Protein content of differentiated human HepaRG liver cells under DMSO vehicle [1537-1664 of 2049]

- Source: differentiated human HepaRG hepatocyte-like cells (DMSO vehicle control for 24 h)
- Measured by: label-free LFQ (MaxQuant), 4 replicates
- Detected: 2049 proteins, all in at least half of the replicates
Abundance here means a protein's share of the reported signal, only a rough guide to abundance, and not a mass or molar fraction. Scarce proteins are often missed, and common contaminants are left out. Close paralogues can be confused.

{"rank": 1537, "symbol": "TOMM5", "protein_name": "Mitochondrial import receptor subunit TOM5 homolog", "share (ppm)": 81, "found_in": "4/4"}
{"rank": 1538, "symbol": "LYPLAL1", "protein_name": "Lysophospholipase-like protein 1", "share (ppm)": 81, "found_in": "3/4"}
{"rank": 1539, "symbol": "BAG2", "protein_name": "BAG family molecular chaperone regulator 2", "share (ppm)": 81, "found_in": "4/4"}
{"rank": 1540, "symbol": "HMGCS1", "protein_name": "Hydroxymethylglutaryl-CoA synthase, cytoplasmic", "share (ppm)": 81, "found_in": "4/4"}
{"rank": 1541, "symbol": "OXSM", "protein_name": "3-oxoacyl-[acyl-carrier-protein] synthase, mitochondrial", "share (ppm)": 80, "found_in": "4/4"}
{"rank": 1542, "symbol": "VPS4B", "protein_name": "Vacuolar protein sorting-associated protein 4B", "share (ppm)": 80, "found_in": "4/4"}
{"rank": 1543, "symbol": "RBM3", "protein_name": "RNA-binding protein 3", "share (ppm)": 80, "found_in": "3/4"}
{"rank": 1544, "symbol": "CCDC47", "protein_name": "PAT complex subunit CCDC47", "share (ppm)": 80, "found_in": "4/4"}
{"rank": 1545, "symbol": "OGDHL", "protein_name": "2-oxoglutarate dehydrogenase-like, mitochondrial", "share (ppm)": 80, "found_in": "4/4"}
{"rank": 1546, "symbol": "PMM2", "protein_name": "Phosphomannomutase 2", "share (ppm)": 80, "found_in": "4/4"}
{"rank": 1547, "symbol": "GCKR", "protein_name": "Glucokinase regulatory protein", "share (ppm)": 80, "found_in": "4/4"}
{"rank": 1548, "symbol": "CCAR2", "protein_name": "Cell cycle and apoptosis regulator protein 2", "share (ppm)": 79, "found_in": "4/4"}
{"rank": 1549, "symbol": "TBL2", "protein_name": "Transducin beta-like protein 2", "share (ppm)": 79, "found_in": "4/4"}
{"rank": 1550, "symbol": "MRPL28", "protein_name": "Large ribosomal subunit protein bL28m", "share (ppm)": 79, "found_in": "4/4"}
{"rank": 1551, "symbol": "DFFA", "protein_name": "DNA fragmentation factor subunit alpha", "share (ppm)": 79, "found_in": "4/4"}
{"rank": 1552, "symbol": "CHDH", "protein_name": "Choline dehydrogenase, mitochondrial", "share (ppm)": 79, "found_in": "4/4"}
{"rank": 1553, "symbol": "TFRC", "protein_name": "Transferrin receptor protein 1", "share (ppm)": 79, "found_in": "4/4"}
{"rank": 1554, "symbol": "GSTT2B/GSTT2", "protein_name": "Glutathione S-transferase theta-2B", "share (ppm)": 79, "found_in": "4/4"}
{"rank": 1555, "symbol": "PSPC1", "protein_name": "Paraspeckle component 1", "share (ppm)": 79, "found_in": "4/4"}
{"rank": 1556, "symbol": "HACD3", "protein_name": "Very-long-chain (3R)-3-hydroxyacyl-CoA dehydratase 3", "share (ppm)": 78, "found_in": "3/4"}
{"rank": 1557, "symbol": "TXNDC12", "protein_name": "Thioredoxin domain-containing protein 12", "share (ppm)": 78, "found_in": "4/4"}
{"rank": 1558, "symbol": "CSRP2", "protein_name": "Cysteine and glycine-rich protein 2", "share (ppm)": 78, "found_in": "4/4"}
{"rank": 1559, "symbol": "LRP1", "protein_name": "Prolow-density lipoprotein receptor-related protein 1", "share (ppm)": 78, "found_in": "4/4"}
{"rank": 1560, "symbol": "PPIH", "protein_name": "Peptidyl-prolyl cis-trans isomerase H", "share (ppm)": 78, "found_in": "4/4"}
{"rank": 1561, "symbol": "CUTA", "protein_name": "Protein CutA", "share (ppm)": 78, "found_in": "4/4"}
{"rank": 1562, "symbol": "VPS25", "protein_name": "Vacuolar protein-sorting-associated protein 25", "share (ppm)": 78, "found_in": "4/4"}
{"rank": 1563, "symbol": "BDH1", "protein_name": "D-beta-hydroxybutyrate dehydrogenase, mitochondrial", "share (ppm)": 78, "found_in": "4/4"}
{"rank": 1564, "symbol": "SRSF11", "protein_name": "Serine/arginine-rich splicing factor 11", "share (ppm)": 78, "found_in": "4/4"}
{"rank": 1565, "symbol": "SCLY", "protein_name": "Selenocysteine lyase", "share (ppm)": 78, "found_in": "4/4"}
{"rank": 1566, "symbol": "MRPL17", "protein_name": "Large ribosomal subunit protein bL17m", "share (ppm)": 78, "found_in": "4/4"}
{"rank": 1567, "symbol": "MMAA", "protein_name": "Methylmalonic aciduria type A protein, mitochondrial", "share (ppm)": 78, "found_in": "4/4"}
{"rank": 1568, "symbol": "AKAP1", "protein_name": "A-kinase anchor protein 1, mitochondrial", "share (ppm)": 78, "found_in": "4/4"}
{"rank": 1569, "symbol": "ARSA", "protein_name": "Arylsulfatase A", "share (ppm)": 77, "found_in": "4/4"}
{"rank": 1570, "symbol": "MRPS34", "protein_name": "Small ribosomal subunit protein mS34", "share (ppm)": 77, "found_in": "4/4"}
{"rank": 1571, "symbol": "METAP2", "protein_name": "Methionine aminopeptidase 2", "share (ppm)": 77, "found_in": "4/4"}
{"rank": 1572, "symbol": "PCYT1A/PCYT1B", "protein_name": "Choline-phosphate cytidylyltransferase A", "share (ppm)": 77, "found_in": "3/4"}
{"rank": 1573, "symbol": "GNAS", "protein_name": "Guanine nucleotide-binding protein G(s) subunit alpha isoforms XLas", "share (ppm)": 77, "found_in": "4/4"}
{"rank": 1574, "symbol": "SLC39A14", "protein_name": "Metal cation symporter ZIP14", "share (ppm)": 77, "found_in": "4/4"}
{"rank": 1575, "symbol": "EMC1", "protein_name": "ER membrane protein complex subunit 1", "share (ppm)": 77, "found_in": "4/4"}
{"rank": 1576, "symbol": "NENF", "protein_name": "Neudesin", "share (ppm)": 77, "found_in": "4/4"}
{"rank": 1577, "symbol": "SLC25A22", "protein_name": "Mitochondrial glutamate carrier 1", "share (ppm)": 77, "found_in": "4/4"}
{"rank": 1578, "symbol": "MRPL39", "protein_name": "Large ribosomal subunit protein mL39", "share (ppm)": 76, "found_in": "4/4"}
{"rank": 1579, "symbol": "SRSF6", "protein_name": "Serine/arginine-rich splicing factor 6", "share (ppm)": 76, "found_in": "4/4"}
{"rank": 1580, "symbol": "MRPS14", "protein_name": "Small ribosomal subunit protein uS14m", "share (ppm)": 76, "found_in": "4/4"}
{"rank": 1581, "symbol": "UFD1", "protein_name": "Ubiquitin recognition factor in ER-associated degradation protein 1", "share (ppm)": 76, "found_in": "4/4"}
{"rank": 1582, "symbol": "NTPCR", "protein_name": "Cancer-related nucleoside-triphosphatase", "share (ppm)": 76, "found_in": "4/4"}
{"rank": 1583, "symbol": "ITGAV", "protein_name": "Integrin alpha-V", "share (ppm)": 76, "found_in": "4/4"}
{"rank": 1584, "symbol": "PDPR", "protein_name": "Pyruvate dehydrogenase phosphatase regulatory subunit, mitochondrial", "share (ppm)": 76, "found_in": "4/4"}
{"rank": 1585, "symbol": "SEPTIN8", "protein_name": "Septin-8", "share (ppm)": 76, "found_in": "4/4"}
{"rank": 1586, "symbol": "HMGB3", "protein_name": "High mobility group protein B3", "share (ppm)": 76, "found_in": "4/4"}
{"rank": 1587, "symbol": "ZMPSTE24", "protein_name": "CAAX prenyl protease 1 homolog", "share (ppm)": 76, "found_in": "4/4"}
{"rank": 1588, "symbol": "MRPS35", "protein_name": "Small ribosomal subunit protein mS35", "share (ppm)": 75, "found_in": "3/4"}
{"rank": 1589, "symbol": "IPO7", "protein_name": "Importin-7", "share (ppm)": 75, "found_in": "4/4"}
{"rank": 1590, "symbol": "ETNK2", "protein_name": "Ethanolamine kinase 2", "share (ppm)": 75, "found_in": "3/4"}
{"rank": 1591, "symbol": "DCTN1", "protein_name": "Dynactin subunit 1", "share (ppm)": 75, "found_in": "4/4"}
{"rank": 1592, "symbol": "BCCIP", "protein_name": "BRCA2 and CDKN1A-interacting protein", "share (ppm)": 75, "found_in": "4/4"}
{"rank": 1593, "symbol": "ABHD11", "protein_name": "sn-1-specific diacylglycerol lipase ABHD11", "share (ppm)": 75, "found_in": "4/4"}
{"rank": 1594, "symbol": "NDUFA12", "protein_name": "NADH dehydrogenase [ubiquinone] 1 alpha subcomplex subunit 12", "share (ppm)": 75, "found_in": "4/4"}
{"rank": 1595, "symbol": "SEC14L2", "protein_name": "SEC14-like protein 2", "share (ppm)": 75, "found_in": "4/4"}
{"rank": 1596, "symbol": "GLG1", "protein_name": "Golgi apparatus protein 1", "share (ppm)": 75, "found_in": "4/4"}
{"rank": 1597, "symbol": "CTH", "protein_name": "Cystathionine gamma-lyase", "share (ppm)": 75, "found_in": "4/4"}
{"rank": 1598, "symbol": "ARFIP1", "protein_name": "Arfaptin-1", "share (ppm)": 75, "found_in": "4/4"}
{"rank": 1599, "symbol": "PLOD2", "protein_name": "Procollagen-lysine,2-oxoglutarate 5-dioxygenase 2", "share (ppm)": 75, "found_in": "4/4"}
{"rank": 1600, "symbol": "DNM1L", "protein_name": "Dynamin-1-like protein", "share (ppm)": 74, "found_in": "4/4"}
{"rank": 1601, "symbol": "GSS", "protein_name": "Glutathione synthetase", "share (ppm)": 74, "found_in": "4/4"}
{"rank": 1602, "symbol": "COPS4", "protein_name": "COP9 signalosome complex subunit 4", "share (ppm)": 74, "found_in": "4/4"}
{"rank": 1603, "symbol": "NT5C", "protein_name": "5'(3')-deoxyribonucleotidase, cytosolic type", "share (ppm)": 74, "found_in": "4/4"}
{"rank": 1604, "symbol": "GMPR", "protein_name": "GMP reductase 1", "share (ppm)": 74, "found_in": "4/4"}
{"rank": 1605, "symbol": "MT1X", "protein_name": "Metallothionein-1X", "share (ppm)": 74, "found_in": "2/4"}
{"rank": 1606, "symbol": "EML2", "protein_name": "Echinoderm microtubule-associated protein-like 2", "share (ppm)": 74, "found_in": "4/4"}
{"rank": 1607, "symbol": "PRPF40A", "protein_name": "Pre-mRNA-processing factor 40 homolog A", "share (ppm)": 74, "found_in": "4/4"}
{"rank": 1608, "symbol": "A1CF", "protein_name": "APOBEC1 complementation factor", "share (ppm)": 74, "found_in": "4/4"}
{"rank": 1609, "symbol": "NPTN", "protein_name": "Neuroplastin", "share (ppm)": 74, "found_in": "4/4"}
{"rank": 1610, "symbol": "MCU", "protein_name": "Calcium uniporter protein, mitochondrial", "share (ppm)": 74, "found_in": "4/4"}
{"rank": 1611, "symbol": "COQ5", "protein_name": "2-methoxy-6-polyprenyl-1,4-benzoquinol methylase, mitochondrial", "share (ppm)": 73, "found_in": "4/4"}
{"rank": 1612, "symbol": "MRPL38", "protein_name": "Large ribosomal subunit protein mL38", "share (ppm)": 73, "found_in": "4/4"}
{"rank": 1613, "symbol": "SCD", "protein_name": "Stearoyl-CoA desaturase", "share (ppm)": 73, "found_in": "4/4"}
{"rank": 1614, "symbol": "EPB41L3", "protein_name": "Band 4.1-like protein 3", "share (ppm)": 73, "found_in": "4/4"}
{"rank": 1615, "symbol": "PLS1", "protein_name": "Plastin-1", "share (ppm)": 73, "found_in": "4/4"}
{"rank": 1616, "symbol": "MTRES1", "protein_name": "Mitochondrial transcription rescue factor 1", "share (ppm)": 73, "found_in": "4/4"}
{"rank": 1617, "symbol": "NUDCD2", "protein_name": "NudC domain-containing protein 2", "share (ppm)": 72, "found_in": "4/4"}
{"rank": 1618, "symbol": "CTTN", "protein_name": "Src substrate cortactin", "share (ppm)": 72, "found_in": "4/4"}
{"rank": 1619, "symbol": "MRPS15", "protein_name": "Small ribosomal subunit protein uS15m", "share (ppm)": 72, "found_in": "4/4"}
{"rank": 1620, "symbol": "RAB5B", "protein_name": "Ras-related protein Rab-5B", "share (ppm)": 72, "found_in": "3/4"}
{"rank": 1621, "symbol": "CPD", "protein_name": "Carboxypeptidase D", "share (ppm)": 72, "found_in": "4/4"}
{"rank": 1622, "symbol": "UBLCP1", "protein_name": "Ubiquitin-like domain-containing CTD phosphatase 1", "share (ppm)": 72, "found_in": "3/4"}
{"rank": 1623, "symbol": "PSMD9", "protein_name": "26S proteasome non-ATPase regulatory subunit 9", "share (ppm)": 72, "found_in": "4/4"}
{"rank": 1624, "symbol": "OXSR1", "protein_name": "Serine/threonine-protein kinase OSR1", "share (ppm)": 72, "found_in": "4/4"}
{"rank": 1625, "symbol": "MRPL40", "protein_name": "Large ribosomal subunit protein mL40", "share (ppm)": 72, "found_in": "4/4"}
{"rank": 1626, "symbol": "CSNK2A2", "protein_name": "Casein kinase II subunit alpha'", "share (ppm)": 72, "found_in": "4/4"}
{"rank": 1627, "symbol": "MRPL24", "protein_name": "Large ribosomal subunit protein uL24m", "share (ppm)": 71, "found_in": "3/4"}
{"rank": 1628, "symbol": "PLIN3", "protein_name": "Perilipin-3", "share (ppm)": 71, "found_in": "4/4"}
{"rank": 1629, "symbol": "EIF5B", "protein_name": "Eukaryotic translation initiation factor 5B", "share (ppm)": 71, "found_in": "4/4"}
{"rank": 1630, "symbol": "STMN1", "protein_name": "Stathmin", "share (ppm)": 71, "found_in": "4/4"}
{"rank": 1631, "symbol": "ACP2", "protein_name": "Lysosomal acid phosphatase", "share (ppm)": 71, "found_in": "4/4"}
{"rank": 1632, "symbol": "PAPSS1", "protein_name": "Bifunctional 3'-phosphoadenosine 5'-phosphosulfate synthase 1", "share (ppm)": 71, "found_in": "4/4"}
{"rank": 1633, "symbol": "SNRNP70", "protein_name": "U1 small nuclear ribonucleoprotein 70 kDa", "share (ppm)": 71, "found_in": "3/4"}
{"rank": 1634, "symbol": "S100A16", "protein_name": "Protein S100-A16", "share (ppm)": 71, "found_in": "3/4"}
{"rank": 1635, "symbol": "OS9", "protein_name": "Protein OS-9", "share (ppm)": 70, "found_in": "4/4"}
{"rank": 1636, "symbol": "RDH14", "protein_name": "Retinol dehydrogenase 14", "share (ppm)": 70, "found_in": "4/4"}
{"rank": 1637, "symbol": "THYN1", "protein_name": "Thymocyte nuclear protein 1", "share (ppm)": 70, "found_in": "4/4"}
{"rank": 1638, "symbol": "MARCHF5", "protein_name": "E3 ubiquitin-protein ligase MARCHF5", "share (ppm)": 70, "found_in": "4/4"}
{"rank": 1639, "symbol": "CASP1", "protein_name": "Caspase-1", "share (ppm)": 70, "found_in": "4/4"}
{"rank": 1640, "symbol": "RBM39", "protein_name": "RNA-binding protein 39", "share (ppm)": 70, "found_in": "4/4"}
{"rank": 1641, "symbol": "GNPNAT1", "protein_name": "Glucosamine 6-phosphate N-acetyltransferase", "share (ppm)": 70, "found_in": "4/4"}
{"rank": 1642, "symbol": "SAE1", "protein_name": "SUMO-activating enzyme subunit 1", "share (ppm)": 70, "found_in": "4/4"}
{"rank": 1643, "symbol": "GORASP2", "protein_name": "Golgi reassembly-stacking protein 2", "share (ppm)": 70, "found_in": "4/4"}
{"rank": 1644, "symbol": "SPG7", "protein_name": "Mitochondrial inner membrane m-AAA protease component paraplegin", "share (ppm)": 70, "found_in": "4/4"}
{"rank": 1645, "symbol": "PREB", "protein_name": "Guanine nucleotide-exchange factor SEC12", "share (ppm)": 70, "found_in": "3/4"}
{"rank": 1646, "symbol": "UPB1", "protein_name": "Beta-ureidopropionase", "share (ppm)": 70, "found_in": "4/4"}
{"rank": 1647, "symbol": "NOMO3/NOMO1/NOMO2", "protein_name": "BOS complex subunit NOMO3", "share (ppm)": 70, "found_in": "4/4"}
{"rank": 1648, "symbol": "GRB2", "protein_name": "Growth factor receptor-bound protein 2", "share (ppm)": 70, "found_in": "4/4"}
{"rank": 1649, "symbol": "SHTN1", "protein_name": "Shootin-1", "share (ppm)": 69, "found_in": "4/4"}
{"rank": 1650, "symbol": "MTHFS", "protein_name": "5-formyltetrahydrofolate cyclo-ligase", "share (ppm)": 69, "found_in": "4/4"}
{"rank": 1651, "symbol": "CYP27A1", "protein_name": "Sterol 26-hydroxylase, mitochondrial", "share (ppm)": 69, "found_in": "4/4"}
{"rank": 1652, "symbol": "GMPPB", "protein_name": "Mannose-1-phosphate guanylyltransferase catalytic subunit beta", "share (ppm)": 69, "found_in": "4/4"}
{"rank": 1653, "symbol": "TMEM192", "protein_name": "Transmembrane protein 192", "share (ppm)": 69, "found_in": "4/4"}
{"rank": 1654, "symbol": "HSPH1", "protein_name": "Heat shock protein 105 kDa", "share (ppm)": 69, "found_in": "4/4"}
{"rank": 1655, "symbol": "AP1M1", "protein_name": "AP-1 complex subunit mu-1", "share (ppm)": 69, "found_in": "4/4"}
{"rank": 1656, "symbol": "BST2", "protein_name": "Bone marrow stromal antigen 2", "share (ppm)": 69, "found_in": "4/4"}
{"rank": 1657, "symbol": "MRPL2", "protein_name": "Large ribosomal subunit protein uL2m", "share (ppm)": 68, "found_in": "4/4"}
{"rank": 1658, "symbol": "M6PR", "protein_name": "Cation-dependent mannose-6-phosphate receptor", "share (ppm)": 68, "found_in": "3/4"}
{"rank": 1659, "symbol": "TMX4", "protein_name": "Thioredoxin-related transmembrane protein 4", "share (ppm)": 68, "found_in": "4/4"}
{"rank": 1660, "symbol": "DMGDH", "protein_name": "Dimethylglycine dehydrogenase, mitochondrial", "share (ppm)": 68, "found_in": "4/4"}
{"rank": 1661, "symbol": "BHMT2", "protein_name": "S-methylmethionine--homocysteine S-methyltransferase BHMT2", "share (ppm)": 68, "found_in": "4/4"}
{"rank": 1662, "symbol": "CISD2", "protein_name": "CDGSH iron-sulfur domain-containing protein 2", "share (ppm)": 68, "found_in": "4/4"}
{"rank": 1663, "symbol": "TRMT112", "protein_name": "Multifunctional methyltransferase subunit TRM112-like protein", "share (ppm)": 68, "found_in": "4/4"}
{"rank": 1664, "symbol": "GLYCTK", "protein_name": "Glycerate kinase", "share (ppm)": 68, "found_in": "4/4"}